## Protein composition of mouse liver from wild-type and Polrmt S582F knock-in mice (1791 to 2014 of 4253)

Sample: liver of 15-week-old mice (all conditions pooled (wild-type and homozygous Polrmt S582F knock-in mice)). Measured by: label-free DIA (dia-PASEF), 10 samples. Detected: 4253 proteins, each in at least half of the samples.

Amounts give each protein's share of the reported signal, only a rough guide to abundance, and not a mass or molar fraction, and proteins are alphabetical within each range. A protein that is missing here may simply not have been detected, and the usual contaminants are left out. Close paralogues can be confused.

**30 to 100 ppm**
gene	name
Abcc2	ATP-binding cassette sub-family C member 2
Abcg2	Broad substrate specificity ATP-binding cassette transporter ABCG2
Acnat2	Acyl-coenzyme A amino acid N-acyltransferase 2
Acsf3	Malonate--CoA ligase ACSF3, mitochondrial
Add1	Alpha-adducin
Agt	Angiotensinogen
Aip	AH receptor-interacting protein
Aldoc	Fructose-bisphosphate aldolase C
Ank1	Ankyrin-1
Anxa1	Annexin A1
Aox2	Aldehyde oxidase 2
Apex1	DNA repair nuclease/redox regulator APEX1
Arhgap1	Rho GTPase-activating protein 1
Aspscr1	Tether containing UBX domain for GLUT4
Atl2	Atlastin-2
Atp6v1h	V-type proton ATPase subunit H
Bag6	Large proline-rich protein BAG6
Brcc3	Lys-63-specific deubiquitinase BRCC36
Brk1	Protein BRICK1
C4bpa	C4b-binding protein
Ca8	Carbonic anhydrase-related protein
Casp7	Caspase-7
Casp8	Caspase-8
Cast	Calpastatin
Ccar2	Cell cycle and apoptosis regulator protein 2
Ccdc124	Coiled-coil domain-containing protein 124
Ccdc22	Coiled-coil domain-containing protein 22
Ccdc50	Coiled-coil domain-containing protein 50
Cd2ap	CD2-associated protein
Cd38	ADP-ribosyl cyclase/cyclic ADP-ribose hydrolase 1
Cda	Cytidine deaminase
Chmp4b	Charged multivesicular body protein 4b
Clic4	Chloride intracellular channel protein 4
Clmn	Calmin
Cnn3	Calponin-3
Coa7	Cytochrome c oxidase assembly factor 7
Col14a1	Collagen alpha-1(XIV) chain
Commd2	COMM domain-containing protein 2
Copg2	Coatomer subunit gamma-2
Copz1	Coatomer subunit zeta-1
Cpsf6	Cleavage and polyadenylation specificity factor subunit 6
Csnk2b	Casein kinase II subunit beta
Csrp1	Cysteine and glycine-rich protein 1
Ctbp1	C-terminal-binding protein 1
Cul5	Cullin-5
Cyp3a25	Cytochrome P450 3A25
Cyp51a1	Lanosterol 14-alpha demethylase
Dcaf11	DDB1- and CUL4-associated factor 11
Dcaf8	DDB1- and CUL4-associated factor 8
Ddrgk1	DDRGK domain-containing protein 1
Ddx21	Nucleolar RNA helicase 2
Denr	Density-regulated protein
Derl1	Derlin-1
Dhcr7	7-dehydrocholesterol reductase
Dhx15	ATP-dependent RNA helicase DHX15
Diaph1	Protein diaphanous homolog 1
Dnajc11	DnaJ homolog subfamily C member 11
Dtd1	D-aminoacyl-tRNA deacylase 1
Dtd2	D-aminoacyl-tRNA deacylase 2
Dynlt3	Dynein light chain Tctex-type 3
Edf1	Endothelial differentiation-related factor 1
Ehd1	EH domain-containing protein 1
Ei24	Etoposide-induced protein 2.4
Emc7	Endoplasmic reticulum membrane protein complex subunit 7
Epn1	Epsin-1
Erlin2	Erlin-2
Esrp2	Epithelial splicing regulatory protein 2
Ewsr1	RNA-binding protein EWS
Faf1	FAS-associated factor 1
Fam114a1	Protein Noxp20
Fcgr2	Low affinity immunoglobulin gamma Fc region receptor II
Fth1	Ferritin heavy chain
G6pdx	Glucose-6-phosphate 1-dehydrogenase X
Get3	ATPase GET3
Gfm2	Ribosome-releasing factor 2, mitochondrial
Gltpd2	Glycolipid transfer protein domain-containing protein 2
Gmppa	Mannose-1-phosphate guanylyltransferase regulatory subunit alpha
Gna11	Guanine nucleotide-binding protein subunit alpha-11
Golga2	Golgin subfamily A member 2
Gpld1	Phosphatidylinositol-glycan-specific phospholipase D
Grb7	Growth factor receptor-bound protein 7
Htra2	Serine protease HTRA2, mitochondrial
Idnk	Probable gluconokinase
Ilk	Scaffold protein ILK
Ipo4	Importin-4
Ipo7	Importin-7
Isg15	Ubiquitin-like protein ISG15
Ist1	IST1 homolog
Itprid2	Protein ITPRID2
Kif5b	Kinesin-1 heavy chain
Klc4	Kinesin light chain 4
Kpna6	Importin subunit alpha-7
Krt7	Keratin, type II cytoskeletal 7
L3hypdh	Trans-L-3-hydroxyproline dehydratase
Lin7c	Protein lin-7 homolog C
Lrrc47	Leucine-rich repeat-containing protein 47
Man2b2	Epididymis-specific alpha-mannosidase
Map2k2	Dual specificity mitogen-activated protein kinase kinase 2
Mapk1	Mitogen-activated protein kinase 1
Mbnl3	Muscleblind-like protein 3
Mcrip2	MAPK regulated corepressor interacting protein 2
Mesd	LRP chaperone MESD
Mia2	Melanoma inhibitory activity protein 2
Mindy1	Ubiquitin carboxyl-terminal hydrolase MINDY-1
Mlycd	Malonyl-CoA decarboxylase, mitochondrial
Mmaa	Methylmalonic aciduria type A homolog, mitochondrial
Mrc1	Macrophage mannose receptor 1
Mri1	Methylthioribose-1-phosphate isomerase
Mrpl15	Large ribosomal subunit protein uL15m
Mrpl18	Large ribosomal subunit protein uL18m
Mrpl21	Large ribosomal subunit protein bL21m
Mrpl38	Large ribosomal subunit protein mL38
Mrpl39	Large ribosomal subunit protein mL39
Mrpl49	Large ribosomal subunit protein mL49
Mrpl58	Large ribosomal subunit protein mL62
Mrps7	Small ribosomal subunit protein uS7m
Msrb2	Methionine-R-sulfoxide reductase B2, mitochondrial
Naa15	N-alpha-acetyltransferase 15, NatA auxiliary subunit
Nadk	NAD kinase
Nap1l1	Nucleosome assembly protein 1-like 1
Nat8f1	N-acetyltransferase 8F1
Ncln	BOS complex subunit NCLN
Nedd4	E3 ubiquitin-protein ligase NEDD4
Nfu1	NFU1 iron-sulfur cluster scaffold homolog, mitochondrial
Nudt19	Acyl-coenzyme A diphosphatase NUDT19
Nudt21	Cleavage and polyadenylation specificity factor subunit 5
Nudt3	Diphosphoinositol polyphosphate phosphohydrolase 1
Nudt8	Mitochondrial coenzyme A diphosphatase NUDT8
Nudt9	ADP-ribose pyrophosphatase, mitochondrial
Numb	Protein numb homolog
Nup88	Nuclear pore complex protein Nup88
Orm1	Alpha-1-acid glycoprotein 1
Pdap1	28 kDa heat- and acid-stable phosphoprotein
Pdxdc1	Pyridoxal-dependent decarboxylase domain-containing protein 1
Pex14	Peroxisomal membrane protein PEX14
Pex6	Peroxisomal ATPase PEX6
Pfas	Phosphoribosylformylglycinamidine synthase
Pfdn1	Prefoldin subunit 1
Pglyrp2	N-acetylmuramoyl-L-alanine amidase
Pgm2	Phosphopentomutase
Pi4ka	Phosphatidylinositol 4-kinase alpha
Pir	Pirin
Pitrm1	Presequence protease, mitochondrial
Pnpt1	Polyribonucleotide nucleotidyltransferase 1, mitochondrial
Ppat	Amidophosphoribosyltransferase
Ppp5c	Serine/threonine-protein phosphatase 5
Preb	Guanine nucleotide-exchange factor SEC12
Prkaa2	5'-AMP-activated protein kinase catalytic subunit alpha-2
Prkag1	5'-AMP-activated protein kinase subunit gamma-1
Prkar1a	cAMP-dependent protein kinase type I-alpha regulatory subunit
Prkra	Interferon-inducible double-stranded RNA-dependent protein kinase activator A
Prpf40a	Pre-mRNA-processing factor 40 homolog A
Psmb9	Proteasome subunit beta type-9
Ptpa	Serine/threonine-protein phosphatase 2A activator
Ptpn6	Tyrosine-protein phosphatase non-receptor type 6
Puf60	Poly(U)-binding-splicing factor PUF60
Q5EBG8	Uncharacterized protein C1orf50 homolog
QNG1	Queuosine 5'-phosphate N-glycosylase/hydrolase
Rab1b	Ras-related protein Rab-1B
Rabggta	Geranylgeranyl transferase type-2 subunit alpha
Raly	RNA-binding protein Raly
Rbbp9	Serine hydrolase RBBP9
Rbks	Ribokinase
Rbx1	E3 ubiquitin-protein ligase RBX1
Ripk1	Receptor-interacting serine/threonine-protein kinase 1
Rpl22l1	Ribosomal protein eL22-like 1
Samm50	Sorting and assembly machinery component 50 homolog
Sec16b	Protein transport protein Sec16B
Sec61a1	Protein transport protein Sec61 subunit alpha isoform 1
Setd3	Actin-histidine N-methyltransferase
Sf1	Splicing factor 1
Sf3a3	Splicing factor 3A subunit 3
Sh3bgrl3	SH3 domain-binding glutamic acid-rich-like protein 3
Sh3gl1	Endophilin-A2
Sh3glb1	Endophilin-B1
Sirt5	NAD-dependent protein deacylase sirtuin-5, mitochondrial
Slc16a1	Monocarboxylate transporter 1
Slco1b2	Solute carrier organic anion transporter family member 1B2
Slirp	SRA stem-loop-interacting RNA-binding protein, mitochondrial
Smc1a	Structural maintenance of chromosomes protein 1A
Smyd5	Protein-lysine N-trimethyltransferase SMYD5
Snrnp70	U1 small nuclear ribonucleoprotein 70 kDa
Snx6	Sorting nexin-6
Soat2	Sterol O-acyltransferase 2
Sorbs1	Sorbin and SH3 domain-containing protein 1
Spcs2	Signal peptidase complex subunit 2
Sptb	Spectrin beta chain, erythrocytic
Srp19	Signal recognition particle 19 kDa protein
Ssbp1	Single-stranded DNA-binding protein, mitochondrial
Stab2	Stabilin-2
Stat1	Signal transducer and activator of transcription 1
Stat3	Signal transducer and activator of transcription 3
Stau1	Double-stranded RNA-binding protein Staufen homolog 1
Stk24	Serine/threonine-protein kinase 24
Stx12	Syntaxin-12
Supt6h	Transcription elongation factor SPT6
Synj2bp	Synaptojanin-2-binding protein
Tbcb	Tubulin-folding cofactor B
Tdrd7	Tudor domain-containing protein 7
Thrap3	Thyroid hormone receptor-associated protein 3
Timm44	Mitochondrial import inner membrane translocase subunit TIM44
Tinagl1	Tubulointerstitial nephritis antigen-like
Tm9sf4	Transmembrane 9 superfamily member 4
Tmed5	Transmembrane emp24 domain-containing protein 5
Tmem214	Transmembrane protein 214
Tmem30a	Cell cycle control protein 50A
Tmx1	Thioredoxin-related transmembrane protein 1
Tollip	Toll-interacting protein
Tom1	Target of Myb1 membrane trafficking protein
Ttc1	Tetratricopeptide repeat protein 1
Ttll12	Tubulin--tyrosine ligase-like protein 12
Ttr	Transthyretin
Tubb2b	Tubulin beta-2B chain
Uba5	Ubiquitin-like modifier-activating enzyme 5
Ubap2l	Ubiquitin-associated protein 2-like
Vti1b	Vesicle transport through interaction with t-SNAREs homolog 1B
Wasf2	Actin-binding protein WASF2
Xpnpep1	Xaa-Pro aminopeptidase 1
Xrcc5	X-ray repair cross-complementing protein 5
Zbtb8os	Protein archease
Zc3h15	Zinc finger CCCH domain-containing protein 15
Znf207	BUB3-interacting and GLEBS motif-containing protein ZNF207
Znrd2	Protein ZNRD2
Zyx	Zyxin